== PA5022 Mechanosensitive channel MscK, Pseudomonas aeruginosa [Q9HUE7] ==

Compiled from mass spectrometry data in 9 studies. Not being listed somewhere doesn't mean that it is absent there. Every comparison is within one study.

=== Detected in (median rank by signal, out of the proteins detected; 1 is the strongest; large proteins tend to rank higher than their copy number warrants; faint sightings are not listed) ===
- cultured cells (Pseudomonas aeruginosa with Pseudomonas phage WCHPA-P1) | #1300 of 3400 (1 study)
- cultured cells | #1300 of 3300 (7 studies, 870 to 2200)
- cultured cells (Pseudomonas aeruginosa with Pseudomonas phage phiKZ) | #1300 of 3000 (2 studies, 870 to 1800)
- intracellular in epithelial cells (Pseudomonas aeruginosa with Homo sapiens) | #2800 of 4200 (1 study)

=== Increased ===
- Pseudomonas aeruginosa clinical isolate LESB58 grown in cation-adjusted Mueller-Hinton broth | carbenicillin (4 h) vs untreated 4 h control | 2.7-fold (n=4)

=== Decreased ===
- Pseudomonas aeruginosa clinical isolate LESB58 grown in cation-adjusted Mueller-Hinton broth | hydrogen peroxide (2 h) vs untreated 2 h control | 1.6-fold (n=4)